# CDC14 (Tyrosine-protein phosphatase CDC14), Saccharomyces cerevisiae [Q00684]

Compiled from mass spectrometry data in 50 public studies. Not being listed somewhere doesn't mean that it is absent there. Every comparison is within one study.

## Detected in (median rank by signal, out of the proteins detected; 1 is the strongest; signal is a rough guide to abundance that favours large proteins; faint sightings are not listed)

meiotic cells  no. 1500 of 2600 (1 study)
cultured cells  no. 1800 of 3800 (38 studies, middle half 1600 to 2100)

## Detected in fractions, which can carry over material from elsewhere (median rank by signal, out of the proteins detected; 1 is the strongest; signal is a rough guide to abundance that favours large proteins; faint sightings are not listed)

cultured cells, chromatin  no. 310 of 4300 (2 studies, 150 to 480)
cultured cells, 24,000 g pellet  no. 730 of 3400 (1 study)
cultured cells, crude membranes  no. 760 of 3500 (1 study)
cultured cells, 12,000 g pellet  no. 810 of 3600 (1 study)
cultured cells, mitochondria  no. 820 of 3000 (1 study)
cultured cells, insoluble fraction  no. 890 of 3200 (1 study)
cultured cells, 6,000 g pellet  no. 1100 of 4000 (1 study)

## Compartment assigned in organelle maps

nucleus  yeast cells

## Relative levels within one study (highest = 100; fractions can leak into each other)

fractions of cultured cells: ER membranes, Rtn1 immunoisolation 100, crude membranes 49, carbonate-washed membranes 30, whole 19
fractions of cultured cells: 24,000 g pellet 100, 6,000 g pellet 93, 12,000 g pellet 88, 1,000 g pellet 75, down to cytosol 2

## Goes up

Saccharomyces cerevisiae chemostat cultures at dilution rate 0.2 per hour | nitrogen limitation (C/N 50) vs carbon limitation | 1.4× (n=2)
Saccharomyces cerevisiae BY4741 yeast cells | GC7 vs no GC7, both in spe1 deletion under 6 h nitrogen starvation | 1.8× (n=4)

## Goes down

chromatin fraction of alpha-factor G1-arrested Saccharomyces cerevisiae cells | Zeocin vs untreated, in wild-type cells | 2.6× (n=3)
Saccharomyces cerevisiae cells | 42 °C for 60 min vs 25 °C, Hsf1-depleted Msn2/4-deleted cells | 2.9× (n=3)
clarified lysate of Saccharomyces cerevisiae BY4742 cells from log-phase culture | desiccated and rehydrated soluble fraction vs total lysate | 3.8× (n=3)

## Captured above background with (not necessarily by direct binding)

anti-GFP pull-downs from Saccharomyces cerevisiae cells expressing GFP or GFP-Sgt1 | GFP-Sgt1 pull-down vs GFP alone, after heat shock at 42 °C for 30 min | 2.4× (n=4)
anti-GFP pull-downs from Saccharomyces cerevisiae cells | GFP-Psf2 pull-down vs untagged control, S phase | 5.7× (n=3)
anti-GFP pull-downs from Saccharomyces cerevisiae cells | GFP-Psf2 pull-down vs untagged control, hydroxyurea-arrested S phase | 18× (n=3)
Xrn1-TAP affinity purifications from Saccharomyces cerevisiae (BY4741 background) vs total cell extracts of Saccharomyces cerevisiae Xrn1-TAP strain (BY4741 background) | Xrn1-TAP eluate vs total cell extract, post-diauxic shift | quantified only in Xrn1-TAP eluate (n=3)

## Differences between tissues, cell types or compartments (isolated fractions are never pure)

high-speed sedimentation fractions of cross-linked lysate of Saccharomyces cerevisiae cells expressing Myc-tagged Tpk3 | pellet vs supernatant fraction, unstressed | quantified only in pellet unstressed (n=3)

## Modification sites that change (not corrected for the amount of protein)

S419 phosphorylation (Q00684): Saccharomyces cerevisiae wild-type cells grown in synthetic dextrose complete medium | nitrogen starvation vs exponential growth, wild type | 1.5× lower (n=6)
S429 phosphorylation (Q00684): W303 Saccharomyces cerevisiae cells synchronized in G1 with alpha factor and released | nocodazole mitotic arrest (90 min) vs early S-phase (30 min) after release from G1 | 2× higher (n=3)
S429 phosphorylation (Q00684): Saccharomyces cerevisiae BY4741 cells | starvation vs exponential growth | quantified only in Exponential (n=2)
S467 phosphorylation (Q00684): Saccharomyces cerevisiae cells grown in SD medium | 8 days of starvation vs exponential growth, both untreated | 2.3× lower (n=3)
S506 phosphorylation (Q00684): Saccharomyces cerevisiae wild-type cells grown in synthetic dextrose complete medium | nitrogen starvation vs exponential growth, wild type | 1.7× lower (n=6)
S537 phosphorylation (Q00684): Saccharomyces cerevisiae cells grown in synthetic dextrose complete medium | rim15 deletion vs wild type, both treated with rapamycin for 1 h | 4.8× lower (n=3)
S548 phosphorylation (Q00684): Saccharomyces cerevisiae wild-type cells grown in synthetic dextrose complete medium | nitrogen starvation vs exponential growth, wild type | 1.7× lower (n=6)
T517 phosphorylation (Q00684): Saccharomyces cerevisiae wild-type cells grown in synthetic dextrose complete medium | nitrogen starvation vs exponential growth, wild type | 1.9× lower (n=6)